**Stationary versus exponential phase in soluble proteins of Staphylococcus aureus Newman (gel-free SCX workflow)**

Staphylococcus aureus Newman was grown in tryptic soy broth and sampled in exponential growth (optical density 1) and in stationary phase (optical density 7). Cytoplasmic proteins were digested in solution, fractionated by strong cation exchange and compared by label-free quantification. Entry into stationary phase in rich medium involves glucose depletion, a shift to amino acid and acetate catabolism, and quorum-sensing-controlled toxin production.

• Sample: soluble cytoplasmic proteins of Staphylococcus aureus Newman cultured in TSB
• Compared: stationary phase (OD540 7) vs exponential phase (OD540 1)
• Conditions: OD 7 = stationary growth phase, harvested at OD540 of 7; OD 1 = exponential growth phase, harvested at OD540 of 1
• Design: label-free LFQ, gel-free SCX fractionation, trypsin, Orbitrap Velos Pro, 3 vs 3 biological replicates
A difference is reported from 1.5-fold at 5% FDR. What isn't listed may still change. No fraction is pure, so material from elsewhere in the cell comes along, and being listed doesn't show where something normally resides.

Of 1316 proteins tested, 212 were higher and 176 lower in “OD 7” than in “OD 1”.

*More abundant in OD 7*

| Gene or accession | Name | Fold change |
| --- | --- | --- |
| gi|151220813 | hypothetical protein NWMN_0601 | 110× |
| gi|151221838 | acetyl-CoA synthetase | 75× |
| gi|151222536 | biotin synthase | 35× |
| gi|151220381 | acyl-CoA dehydrogenase FadD-like protein | 31× |
| gi|151222444 | urocanate hydratase | 31× |
| gi|151221296 | anti protein | 28× |
| gi|151220325 | aldehyde dehydrogenase-like protein | 21× |
| gi|151220815 | ABC transporter ATP-binding protein | 19× |
| gi|151222531 | gamma-hemolysin component C | 18× |
| gi|151222666 | 1-pyrroline-5-carboxylate dehydrogenase | 14× |
| gi|151221893 | phosphoenolpyruvate carboxykinase | 13× |
| gi|151222626 | fructose-1,6-bisphosphatase | 13× |
| gi|151220833 | phosphotransferase mannnose-specific family component IIA | 13× |
| gi|151221792 | glyceraldehyde 3-phosphate dehydrogenase 2 | 12× |
| gi|151220535 | hypothetical protein NWMN_0323 | 12× |
| gi|151220380 | 3-hydroxyacyl-CoA dehydrogenase FadB-like protein | 11× |
| gi|151222286 | hypothetical protein NWMN_2074 | 10× |
| gi|151222611 | fibronectin binding protein A precursor, partial | 9.5× |
| gi|151222277 | arginase | 8.7× |
| gi|151222443 | imidazolonepropionase | 8.3× |
| gi|151221873 | riboflavin synthase subunit alpha | 8× |
| gi|151221537 | dihydrolipoamide succinyltransferase | 7.8× |
| gi|151222755 | N-acetylmuramoyl-L-alanine amidase | 7.8× |
| gi|151222559 | glycine betaine/L-proline transport ATP-binding subunit | 7.8× |
| gi|151220333 | formate dehydrogenase | 7.5× |
| gi|151220332 | hypothetical protein NWMN_0120 | 7.1× |
| gi|151221800 | citrate synthase | 7× |
| gi|151220335 | hypothetical protein NWMN_0123 | 6.3× |
| gi|151221718 | LamB/YcsF family protein | 6× |
| gi|151222527 | phosphoglyceromutase | 5.8× |
| gi|151222209 | phosphomethylpyrimidine kinase | 5.5× |
| gi|151221799 | isocitrate dehydrogenase | 5.5× |
| gi|151221626 | alpha-D-1,4-glucosidase | 5.5× |
| gi|151221274 | succinate dehydrogenase iron-sulfur subunit | 5.4× |
| gi|151220307 | capsular polysaccharide synthesis enzyme CapA | 5.4× |
| gi|151221538 | 2-oxoglutarate dehydrogenase E1 component | 5.4× |
| gi|151220308 | capsular polysaccharide synthesis enzyme CapB | 5.2× |
| gi|151221039 | ornithine--oxo-acid transaminase | 5.2× |
| gi|151221721 | hypothetical protein NWMN_1509 | 5.1× |
| gi|151222562 | para-nitrobenzyl esterase chain A | 5× |
| gi|151220470 | hypothetical protein NWMN_0258 | 4.9× |
| gi|151221610 | hypothetical protein NWMN_1398 | 4.8× |
| gi|151220970 | extracellular matrix and plasma binding protein | 4.7× |
| gi|151220832 | hypothetical protein NWMN_0620 | 4.7× |
| gi|151220385 | ABC transporter substrate-binding protein | 4.6× |
| gi|151220219 | histidine ammonia-lyase | 4.6× |
| gi|151220831 | dihydroxyacetone kinase subunit DhaK | 4.5× |
| gi|151222322 | alpha-acetolactate decarboxylase | 4.5× |
| gi|151222000 | hypothetical protein NWMN_1788 | 4.3× |
| gi|151221826 | glycerophosphoryl diester phosphodiesterase | 4.3× |
| gi|151222208 | hydroxyethylthiazole kinase | 4.3× |
| gi|151221720 | acetyl-CoA carboxylase, biotin carboxyl carrier protein | 4.2× |
| gi|151220889 | hypothetical protein NWMN_0677 | 4.1× |
| gi|151221815 | alanine dehydrogenase | 4.1× |
| gi|151222323 | acetolactate synthase | 3.9× |
| gi|151220641 | N-acetylmuramoyl-L-alanine amidase AAA precursor | 3.9× |
| gi|151221722 | hypothetical protein NWMN_1510 | 3.9× |
| gi|151222765 | hypothetical protein NWMN_2553 | 3.9× |
| gi|151220414 | ribokinase | 3.8× |
| gi|151221653 | glycine cleavage system aminomethyltransferase T | 3.8× |
| gi|151222403 | urease accessory protein UreE | 3.8× |
| gi|151221097 | hypothetical protein NWMN_0885 | 3.8× |
| gi|151220367 | hypothetical protein NWMN_0155 | 3.7× |
| gi|151222305 | 6-phospho-beta-galactosidase | 3.7× |
| gi|151222253 | deoxyribose-phosphate aldolase | 3.7× |
| gi|151221874 | riboflavin biosynthesis protein RibD | 3.6× |
| gi|151221273 | succinate dehydrogenase flavoprotein subunit | 3.6× |
| gi|151220378 | staphylocoagulase precursor | 3.6× |
| gi|151221520 | tetrahydrodipicolinate acetyltransferase | 3.5× |
| gi|151221871 | 6,7-dimethyl-8-ribityllumazine synthase | 3.4× |
| gi|151222252 | pyrimidine-nucleoside phosphorylase | 3.4× |
| gi|151221651 | glycine dehydrogenase subunit 2 | 3.4× |
| gi|151221367 | succinyl-CoA synthetase subunit beta | 3.4× |
| gi|151220933 | sigma 54 modulation protein | 3.4× |
| gi|151221040 | NAD-specific glutamate dehydrogenase | 3.3× |
| gi|151222808 | N-acetyltransferase family protein | 3.3× |
| gi|151222256 | hypothetical protein NWMN_2044 | 3.3× |
| gi|151221837 | formate--tetrahydrofolate ligase | 3.3× |
| gi|151222467 | transcriptional regulator TetR family protein | 3.3× |
| gi|151220241 | hypothetical protein NWMN_0029 | 3.2× |
| gi|151222313 | NAD-dependent deacetylase | 3.2× |
| gi|151221630 | peptidase M20/M25/M40 family protein | 3.2× |
| gi|151220313 | capsular polysaccharide synthesis enzyme CapG | 3.1× |
| gi|151222479 | malate:quinone oxidoreductase | 3.1× |
| gi|151220589 | hypothetical protein NWMN_0377 | 3.1× |
| gi|151222407 | accessory regulator R | 3× |
| gi|151221368 | succinyl-CoA synthetase subunit alpha | 3× |
| gi|151221872 | riboflavin biosynthesis protein | 3× |
| gi|151222210 | transcriptional regulator TenA family protein | 2.9× |
| gi|151221652 | glycine dehydrogenase subunit 1 | 2.9× |
| gi|151220544 | NADH-dependent FMN reductase | 2.8× |
| gi|151222303 | hypothetical protein NWMN_2091 | 2.7× |
| gi|151222316 | aldo/keto reductase family protein | 2.7× |
| gi|151221719 | acetyl-CoA biotin carboxylase | 2.6× |
| gi|151222537 | adenosylmethionine-8-amino-7-oxononanoate aminotransferase | 2.6× |
| gi|151221440 | hypothetical protein NWMN_1228 | 2.6× |
| gi|151222207 | thiamine-phosphate pyrophosphorylase | 2.6× |
| gi|151221816 | universal stress protein family protein | 2.6× |
| gi|151222084 | MHC class II analog protein | 2.5× |
| gi|151220624 | tandem lipoprotein | 2.5× |
| gi|151220727 | polysaccharide biosynthesis protein CapD | 2.5× |
| gi|151220344 | indole-3-pyruvate decarboxylase | 2.5× |
| gi|151222729 | precorrin-2 dehydrogenase | 2.5× |
| gi|151222776 | biofilm synthesis ica operon transcriptional regulator | 2.5× |
| gi|151222421 | hypothetical protein NWMN_2209 | 2.5× |
| gi|151222294 | hypothetical protein NWMN_2082 | 2.5× |
| gi|151221945 | peptidyl-prolyl cis/trans-isomerase | 2.5× |
| gi|151221517 | aspartate semialdehyde dehydrogenase | 2.5× |
| gi|151222417 | D-isomer specific 2-hydroxyacid dehydrogenase family protein | 2.5× |
| gi|151221144 | bifunctional 5,10-methylene-tetrahydrofolate dehydrogenase/ 5,10-methylene-tetrahydrofolate cyclohydrolase | 2.5× |
| gi|151221955 | fumarate hydratase | 2.5× |
| gi|151222002 | hypothetical protein NWMN_1790 | 2.4× |
| gi|151220599 | hypothetical protein NWMN_0387 | 2.4× |
| gi|151222494 | hypothetical protein NWMN_2282 | 2.4× |
| gi|151220825 | ABC transporter ATP-binding protein | 2.4× |
| gi|151220321 | capsular polysaccharide biosynthesis protein CapO | 2.3× |
| gi|151222300 | hypothetical protein NWMN_2088 | 2.3× |
| gi|151222392 | formate dehydrogenase accessory protein | 2.3× |
| gi|151221519 | dihydrodipicolinate reductase | 2.3× |
| gi|151221458 | catalase | 2.2× |
| gi|151221021 | hypothetical protein NWMN_0809 | 2.2× |
| gi|151221071 | oligopeptide ABC transporter ATP-binding protein | 2.2× |
| gi|151222312 | lactose phosphotransferase system repressor | 2.2× |
| gi|151222158 | staphylococcal accessory gene regulator A | 2.2× |
| gi|151221875 | hypothetical protein NWMN_1663 | 2.2× |
| gi|151220283 | acetoin reductase | 2.1× |
| gi|151220968 | clumping factor A | 2.1× |
| gi|151221072 | hypothetical protein NWMN_0860 | 2.1× |
| gi|151222730 | sulfite reductase flavoprotein | 2.1× |
| gi|151220353 | hypothetical protein NWMN_0141 | 2.1× |
| gi|151221405 | competence/damage-inducible protein | 2.1× |
| gi|151222328 | hypothetical protein NWMN_2116 | 2.1× |
| gi|151221298 | hypothetical protein NWMN_1086 | 2.1× |
| gi|151222441 | oxidoreductase, short chain dehydrogenase/reductase family protein | 2.1× |
| gi|151222001 | phage head protein | 2.1× |
| gi|151220734 | hypothetical protein NWMN_0522 | 2.1× |
| gi|151220907 | hypothetical protein NWMN_0695 | 2.1× |
| gi|151220945 | hypothetical protein NWMN_0733 | 2.1× |
| gi|151221540 | two-component response regulator | 2.1× |
| gi|151222391 | molybdenum ABC transporter periplasmic molybdate-binding protein | 2.1× |
| gi|151221521 | hippurate hydrolase | 2.1× |
| gi|151221857 | hypothetical protein NWMN_1645 | 2.1× |
| gi|151222398 | acyl-CoA dehydrogenase-related protein | 2× |
| gi|151220225 | hypothetical protein NWMN_0013 | 2× |
| gi|151221024 | cytosol aminopeptidase | 2× |
| gi|151221275 | glutamate racemase | 2× |
| gi|151220235 | rRNA large subunit methyltransferase | 2× |
| gi|151221737 | luciferase family protein | 2× |
| gi|151221408 | hypothetical protein NWMN_1196 | 2× |
| gi|151220938 | excinuclease ABC subunit B | 2× |
| gi|151220733 | hydrolase, haloacid dehalogenase-like protein | 2× |
| gi|151220816 | iron dependent repressor | 2× |
| gi|151220343 | isochorismatase | 2× |
| gi|151222302 | hypothetical protein NWMN_2090 | 2× |
| gi|151221597 | 30S ribosomal protein S1 | 2× |
| gi|151222633 | NAD(P)H-flavin oxidoreductase | 1.9× |
| gi|151222424 | inositol monophosphatase family protein | 1.9× |
| gi|151221038 | NADH-dependent flavin oxidoreductase | 1.9× |
| gi|151221281 | hypothetical protein NWMN_1069 | 1.9× |
| gi|151220888 | hypothetical protein NWMN_0676 | 1.9× |
| gi|151220948 | ATP-dependent Clp protease proteolytic subunit | 1.9× |
| gi|151220924 | peptidase T | 1.9× |
| gi|151222024 | phage repressor | 1.9× |
| gi|151221124 | hypothetical protein NWMN_0912 | 1.9× |
| gi|151221382 | undecaprenyl pyrophosphate synthase | 1.9× |
| gi|151222600 | phosphoglucomutase/phosphomannomutase family protein | 1.9× |
| gi|151221402 | hypothetical protein NWMN_1190 | 1.9× |
| gi|151221125 | 2-succinyl-6-hydroxy-2,4-cyclohexadiene-1- carboxylic acid synthase | 1.8× |
| gi|151221946 | 3-5 exoribonuclease YhaM | 1.8× |
| gi|151221518 | dihydrodipicolinate synthase | 1.8× |
| gi|151222079 | ABC transporter ATP-binding protein | 1.8× |
| gi|151220724 | 2-amino-3-ketobutyrate coenzyme A ligase | 1.8× |
| gi|151222718 | hypothetical protein NWMN_2506 | 1.7× |
| gi|151221977 | recombination regulator RecX | 1.7× |
| gi|151221884 | putative translaldolase | 1.7× |
| gi|151221536 | hypothetical protein NWMN_1324 | 1.7× |
| gi|151222260 | hypothetical protein NWMN_2048 | 1.7× |
| gi|151220236 | hypothetical protein NWMN_0024 | 1.7× |
| gi|151220699 | ATP-dependent Clp protease, ATP-binding subunit ClpC | 1.7× |
| gi|151221942 | hypothetical protein NWMN_1730 | 1.7× |
| gi|151222422 | formate dehydrogenase-like protein | 1.7× |
| gi|151221856 | dipeptidase PepV | 1.7× |
| gi|151221284 | hypothetical protein NWMN_1072 | 1.7× |
| gi|151220838 | hypothetical protein NWMN_0626 | 1.7× |
| gi|151222447 | formimidoylglutamase | 1.7× |
| gi|151222525 | amino acid ABC transporter amino acid-binding protein | 1.7× |
| gi|151221941 | Hit-family protein involved in cell-cycle regulation | 1.7× |
| gi|151221935 | protoporphyrinogen oxidase | 1.6× |
| gi|151221646 | proline dipeptidase | 1.6× |
| gi|151222499 | small heat shock protein Hsp20 | 1.6× |
| gi|151221833 | hypothetical protein NWMN_1621 | 1.6× |
| gi|151221485 | methionine sulfoxide reductase A | 1.6× |
| gi|151222238 | aldehyde dehydrogenase family protein | 1.6× |
| gi|151221841 | catabolite control protein A | 1.6× |
| gi|151221647 | hypothetical protein NWMN_1435 | 1.6× |
| gi|151221601 | elastin binding protein | 1.6× |
| gi|151221968 | glutamate-1-semialdehyde aminotransferase | 1.6× |
| gi|151222185 | sigma factor sigB regulation protein | 1.6× |
| igr1595 |  | 1.6× |
| gi|151220859 | hypothetical protein NWMN_0647 | 1.6× |
| gi|151221823 | septation ring formation regulator EzrA | 1.5× |
| gi|151221966 | D-isomer specific 2-hydroxyacid dehydrogenase family protein | 1.5× |
| gi|151222133 | phage cI-like repressor | 1.5× |
| gi|151221377 | transcriptional repressor CodY | 1.5× |
| gi|151222691 | amidohydrolase family protein | 1.5× |
| gi|151221475 | aconitate hydratase | 1.5× |
| gi|151220576 | hypothetical protein NWMN_0364 | 1.5× |
| gi|151222560 | hypothetical protein NWMN_2348 | 1.5× |

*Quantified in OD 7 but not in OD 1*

| Id | Name | Replicates detected |
| --- | --- | --- |
| gi|151220348 | sucrose-specific PTS transporter IIBC component protein | 3/3 |
| gi|151222321 | truncated MHC class II analog protein, partial | 3/3 |
| gi|151220382 | acyl-CoA synthetase FadE-like protein | 3/3 |
| gi|151222530 | gamma-hemolysin component A | 3/3 |

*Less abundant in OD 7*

| Gene or accession | Name | Fold change |
| --- | --- | --- |
| gi|151222741 | clumping factor B precursor | 62× |
| gi|151220388 | L-lactate dehydrogenase | 24× |
| gi|151222799 | hypothetical protein NWMN_2587 | 23× |
| gi|151222817 | cold shock protein CspB | 14× |
| gi|151221951 | hypothetical protein NWMN_1739 | 11× |
| gi|151221725 | peptidase U32 family protein | 6.4× |
| gi|151221726 | peptidase U32 family protein | 6.2× |
| gi|151222236 | 50S ribosomal protein L31 type B | 5.5× |
| gi|151221691 | hypothetical protein NWMN_1479 | 5.3× |
| gi|151221263 | ribonuclease HIII | 5.2× |
| gi|151221366 | ribonuclease HII | 5.1× |
| gi|151222215 | (3R)-hydroxymyristoyl-ACP dehydratase | 4.6× |
| gi|151221346 | 50S ribosomal protein L28 | 4.6× |
| gi|151220355 | oligopeptide ABC transporter ATP-binding protein | 4.6× |
| gi|151222211 | hypothetical protein NWMN_1999 | 4.4× |
| gi|151222754 | hypothetical protein NWMN_2542 | 4.4× |
| gi|151222368 | DNA topoisomerase III | 4.1× |
| gi|151221821 | thiamine biosynthesis protein ThiI | 4× |
| gi|151221141 | quinol oxidase polypeptide I QoxB | 4× |
| gi|151221706 | hypothetical protein NWMN_1494 | 4× |
| gi|151221359 | signal recognition particle protein | 4× |
| gi|151221204 | integrase | 3.9× |
| gi|151220893 | hypothetical protein NWMN_0681 | 3.8× |
| gi|151222332 | 50S ribosomal protein L13 | 3.6× |
| gi|151222197 | ATP-dependent RNA helicase DEAD box family protein | 3.6× |
| gi|151220730 | hypothetical protein NWMN_0518 | 3.5× |
| gi|151221666 | 50S ribosomal protein L33 | 3.5× |
| gi|151222365 | 30S ribosomal protein S10 | 3.4× |
| gi|151221535 | hypothetical protein NWMN_1323 | 3.4× |
| gi|151221327 | orotidine 5-phosphate decarboxylase | 3.4× |
| gi|151221363 | 50S ribosomal protein L19 | 3.3× |
| gi|151220461 | 5-nucleotidase, lipoprotein e(P4) family protein | 3.3× |
| gi|151220242 | hypothetical protein NWMN_0030 | 3.3× |
| gi|151220737 | Ser-Asp rich fibrinogen/bone sialoprotein-binding protein SdrE | 3.2× |
| gi|151221784 | 50S ribosomal protein L20 | 3.2× |
| gi|151220828 | ferrichrome transport ATP-binding protein fhuA | 3.1× |
| gi|151221761 | 50S ribosomal protein L21 | 3.1× |
| gi|151222721 | choline dehydrogenase | 3.1× |
| gi|151222353 | 50S ribosomal protein L24 | 3× |
| gi|151221752 | preprotein translocase, YajC subunit | 3× |
| gi|151221690 | 30S ribosomal protein S21 | 2.8× |
| gi|151220960 | hypothetical protein NWMN_0748 | 2.8× |
| gi|151221865 | hypothetical protein NWMN_1653 | 2.8× |
| gi|151222355 | 30S ribosomal protein S17 | 2.8× |
| gi|151222340 | 30S ribosomal protein S13 | 2.8× |
| gi|151220712 | 50S ribosomal protein L1 | 2.8× |
| gi|151221340 | ribosomal RNA large subunit methyltransferase N | 2.8× |
| gi|151221372 | DNA topoisomerase I | 2.8× |
| gi|151221467 | hypothetical protein NWMN_1255 | 2.8× |
| gi|151220505 | hypothetical protein NWMN_0293 | 2.7× |
| gi|151221709 | hypothetical protein NWMN_1497 | 2.7× |
| gi|151220711 | 50S ribosomal protein L11 | 2.7× |
| gi|151222470 | teicoplanin resistance operon transcriptional regulator TcaR | 2.7× |
| gi|151221358 | putative DNA-binding protein | 2.7× |
| gi|151220720 | 30S ribosomal protein S7 | 2.7× |
| gi|151220268 | accessory regulator A-like protein | 2.6× |
| gi|151220789 | alcohol dehydrogenase | 2.6× |
| gi|151221326 | carbamoyl phosphate synthase large subunit | 2.6× |
| gi|151221389 | ribosomal protein L7Ae | 2.6× |
| gi|151221779 | ribosome biogenesis GTP-binding protein YsxC | 2.6× |
| gi|151221822 | aminotransferase, class V | 2.6× |
| gi|151222363 | 50S ribosomal protein L4 | 2.5× |
| gi|151221673 | ATP-dependent RNA helicase DEAD/DEAH box family protein | 2.5× |
| gi|151221360 | 30S ribosomal protein S16 | 2.5× |
| gi|151222364 | 50S ribosomal protein L3 | 2.5× |
| gi|151221177 | spermidine/putrescine ABC transporter ATP-binding protein | 2.5× |
| gi|151221825 | 30S ribosomal protein S4 | 2.5× |
| gi|151222339 | 30S ribosomal protein S11 | 2.5× |
| gi|151221260 | SpoU rRNA methylase family protein | 2.4× |
| gi|151221736 | aminotransferase, class V | 2.4× |
| gi|151222361 | 50S ribosomal protein L2 | 2.4× |
| gi|151220405 | cell wall biosynthesis protein ScdA | 2.4× |
| gi|151222237 | transcription termination factor Rho | 2.4× |
| gi|151222222 | F0F1 ATP synthase subunit delta | 2.4× |
| gi|151221080 | adaptor protein | 2.3× |
| gi|151222397 | iron compound ABC transporter iron compound-binding protein | 2.3× |
| gi|151222360 | 30S ribosomal protein S19 | 2.3× |
| gi|151222041 | CobB/CobQ-like glutamine amidotransferase | 2.3× |
| gi|151222722 | glycine betaine aldehyde dehydrogenase | 2.3× |
| gi|151222139 | leukocidin/hemolysin toxin subunit F | 2.3× |
| gi|151222362 | 50S ribosomal protein L23 | 2.3× |
| gi|151221749 | adenine phosphoribosyltransferase | 2.3× |
| gi|151222247 | hypothetical protein NWMN_2035 | 2.3× |
| gi|151220588 | hypothetical protein NWMN_0376 | 2.2× |
| gi|151221754 | S-adenosylmethionine:tRNA ribosyltransferase-isomerase | 2.2× |
| gi|151221303 | penicillin-binding protein 1 | 2.2× |
| gi|151221534 | hypothetical protein NWMN_1322 | 2.2× |
| gi|151221461 | guanosine 5-monophosphate oxidoreductase | 2.2× |
| gi|151221580 | tRNA CCA-pyrophosphorylase | 2.2× |
| gi|151221397 | DNA translocase FtsK/SpoIIIE family protein | 2.2× |
| gi|151220374 | formate acetyltransferase | 2.2× |
| gi|151222624 | ABC transporter ATP-binding protein | 2.2× |
| gi|151222348 | 50S ribosomal protein L18 | 2.2× |
| gi|151221831 | PTS system, N-acetylglucosamine-specific IIBC component | 2.1× |
| gi|151222356 | 50S ribosomal protein L29 | 2.1× |
| gi|151220686 | Hsp33-like chaperonin | 2.1× |
| gi|151221301 | S-adenosyl-methyltransferase MraW | 2.1× |
| gi|151222027 | hypothetical protein NWMN_1815 | 2.1× |
| gi|151220719 | 30S ribosomal protein S12 | 2.1× |
| gi|151221515 | ABC transporter ATP-binding protein | 2.1× |
| gi|151221323 | aspartate carbamoyltransferase catalytic subunit | 2× |
| gi|151222235 | thymidine kinase | 2× |
| gi|151221324 | dihydroorotase | 2× |
| gi|151222346 | 50S ribosomal protein L30 | 2× |
| gi|151222463 | esterase-like protein | 2× |
| gi|151222709 | 2-dehydropantoate 2-reductase | 2× |
| gi|151221378 | 30S ribosomal protein S2 | 2× |
| gi|151222248 | hypothetical protein NWMN_2036 | 2× |
| gi|151222354 | 50S ribosomal protein L14 | 2× |
| gi|151221300 | cell division protein MraZ | 2× |
| gi|151222347 | 30S ribosomal protein S5, partial | 2× |
| gi|151222219 | F0F1 ATP synthase subunit beta | 2× |
| gi|151221311 | hypothetical protein NWMN_1099 | 2× |
| gi|151220759 | hypothetical protein NWMN_0547 | 2× |
| gi|151222220 | F0F1 ATP synthase subunit gamma | 1.9× |
| gi|151221724 | uridine kinase | 1.9× |
| gi|151221846 | FtsK/SpoIIIE (DNA translocase stage III) family protein | 1.9× |
| gi|151221699 | GTP-binding protein LepA | 1.9× |
| gi|151220676 | 50S ribosomal protein L25/general stress protein Ctc | 1.9× |
| gi|151222358 | 30S ribosomal protein S3 | 1.9× |
| gi|151221339 | hypothetical protein NWMN_1127 | 1.9× |
| gi|151221514 | hypothetical protein NWMN_1302 | 1.9× |
| gi|151221001 | FeS assembly protein SufB | 1.9× |
| gi|151222337 | 50S ribosomal protein L17 | 1.9× |
| gi|151220387 | flavohemoprotein | 1.8× |
| gi|151220973 | cold-shock protein CSD family protein | 1.8× |
| gi|151222331 | 30S ribosomal protein S9 | 1.8× |
| gi|151222352 | 50S ribosomal protein L5 | 1.8× |
| gi|151222707 | pantoate--beta-alanine ligase | 1.8× |
| gi|151221634 | 2-oxoisovalerate dehydrogenase, E1 component, beta subunit | 1.8× |
| gi|151220228 | adenylosuccinate synthetase | 1.8× |
| gi|151221613 | ribosomal large subunit pseudouridine synthase B | 1.8× |
| gi|151221373 | tRNA (uracil-5-)-methyltransferase Gid | 1.8× |
| gi|151222350 | 30S ribosomal protein S8 | 1.8× |
| gi|151220404 | glycosyl transferase group 2 family protein | 1.7× |
| gi|151221148 | phosphoribosylformylglycinamidine synthase I | 1.7× |
| gi|151220678 | transcription-repair coupling factor | 1.7× |
| gi|151222345 | 50S ribosomal protein L15 | 1.7× |
| gi|151221328 | orotate phosphoribosyltransferase | 1.7× |
| gi|151221169 | peptide deformylase | 1.7× |
| gi|151222375 | peptidoglycan pentaglycine interpeptide biosynthesis protein | 1.7× |
| gi|151221065 | 3-oxoacyl-(acyl carrier protein) synthase III | 1.7× |
| gi|151221780 | ATP-dependent protease ATP-binding subunit ClpX | 1.7× |
| gi|151221153 | bifunctional phosphoribosylaminoimidazolecarboxamide formyltransferase/IMP cyclohydrolase | 1.7× |
| gi|151222054 | DNA ligase, NAD-dependent | 1.7× |
| gi|151221586 | hypothetical protein NWMN_1374 | 1.7× |
| gi|151221162 | phosphoenolpyruvate-protein phosphatase | 1.7× |
| gi|151221700 | 30S ribosomal protein S20 | 1.7× |
| gi|151222243 | CTP synthetase | 1.7× |
| gi|151221299 | hypothetical protein NWMN_1087 | 1.7× |
| gi|151220743 | hypothetical protein NWMN_0531 | 1.7× |
| gi|151222823 | tRNA uridine 5-carboxymethylaminomethyl modification enzyme GidA | 1.6× |
| gi|151221753 | queuine tRNA-ribosyltransferase | 1.6× |
| gi|151221079 | transcriptional regulator Spx | 1.6× |
| gi|151221117 | hypothetical protein NWMN_0905 | 1.6× |
| gi|151221635 | 2-oxoisovalerate dehydrogenase, E1 component, alpha subunit | 1.6× |
| gi|151221663 | glucokinase | 1.6× |
| gi|151222221 | F0F1 ATP synthase subunit alpha | 1.6× |
| gi|151222181 | S1 RNA-binding domain-containing protein | 1.6× |
| gi|151220716 | DNA-directed RNA polymerase subunit beta | 1.6× |
| gi|151221352 | malonyl CoA-acyl carrier protein transacylase | 1.6× |
| gi|151222051 | aspartyl/glutamyl-tRNA amidotransferase subunit C | 1.6× |
| gi|151221161 | phosphocarrier protein HPr | 1.6× |
| gi|151221314 | hypothetical protein NWMN_1102 | 1.6× |
| gi|151221834 | tyrosyl-tRNA synthetase | 1.6× |
| gi|151221145 | phosphoribosylaminoimidazole carboxylase catalytic subunit | 1.6× |
| gi|151222634 | D-lactate dehydrogenase | 1.6× |
| gi|151222055 | ATP-dependent DNA helicase | 1.6× |
| gi|151220956 | phosphoglyceromutase | 1.6× |
| gi|151221385 | prolyl-tRNA synthetase | 1.5× |
| gi|151221168 | hypothetical protein NWMN_0956 | 1.5× |
| gi|151220713 | 50S ribosomal protein L10 | 1.5× |
| gi|151221066 | 3-oxoacyl-(acyl-carrier-protein) synthase II | 1.5× |

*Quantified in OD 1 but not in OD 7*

| Gene or accession | Description | Replicates detected |
| --- | --- | --- |
| gi|151222435 | hypothetical protein NWMN_2223 | 3/3 |
| gi|151221414 | hypothetical protein NWMN_1202 | 3/3 |
| gi|151222706 | aspartate alpha-decarboxylase | 3/3 |

Stationary-phase cells show higher levels of the histidine degradation enzymes urocanate hydratase and imidazolonepropionase. Acetyl-CoA synthetase, citrate synthase, phosphoenolpyruvate carboxykinase and fructose-1,6-bisphosphatase also rise, consistent with gluconeogenesis and tricarboxylic acid cycle activity after glucose runs out. Clumping factor B, L-lactate dehydrogenase, cold shock protein CspB and several ribosomal proteins fall, while gamma-hemolysin components rise.